Oryza sativa Os09g0474300 protein (Os09g0474300)

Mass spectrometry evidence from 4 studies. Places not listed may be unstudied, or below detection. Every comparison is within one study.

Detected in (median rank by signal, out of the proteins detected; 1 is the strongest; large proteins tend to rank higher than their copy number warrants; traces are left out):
seed	no. 990 of 6000 (1 study)
shoot	no. 1300 of 4300 (1 study)
shoot (Oryza sativa with Rhizoctonia solani)	no. 1400 of 4300 (1 study)
leaf	no. 2300 of 7000 (2 studies, 480 to 4100)
seedling	no. 1800 of 4200 (1 study)

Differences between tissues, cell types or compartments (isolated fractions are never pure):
Oryza sativa | seed vs leaf | 6.5× higher (n=3)